Title: LOC_Os03g21560, Os03g0333400 protein, Oryza sativa

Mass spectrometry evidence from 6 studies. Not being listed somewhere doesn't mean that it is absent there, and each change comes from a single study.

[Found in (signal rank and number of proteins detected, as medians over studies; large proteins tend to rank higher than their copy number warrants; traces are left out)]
leaf — no. 190 of 2100 (4 studies, 100 to 450)
leaf (Oryza sativa with Schizotetranychus oryzae) — no. 140 of 510 (1 study)
shoot (Oryza sativa with Rhizoctonia solani) — no. 630 of 4300 (1 study)
shoot — no. 820 of 4300 (1 study)
leaf (Oryza sativa with Magnaporthe oryzae) — no. 740 of 2300 (1 study)
seedling — no. 2400 of 4200 (1 study)

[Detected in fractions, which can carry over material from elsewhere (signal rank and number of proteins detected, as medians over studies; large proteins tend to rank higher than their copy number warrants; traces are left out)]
shoot, extracellular vesicles (Oryza sativa with Rhizoctonia solani) — no. 890 of 3300 (1 study)
shoot, extracellular vesicles — no. 1000 of 3900 (1 study)

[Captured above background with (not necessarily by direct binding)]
pull-downs from native extracts of 2-week-old rice seedlings; pull-down from GPX1-overexpressing line vs wild type: 2.9× (n=3)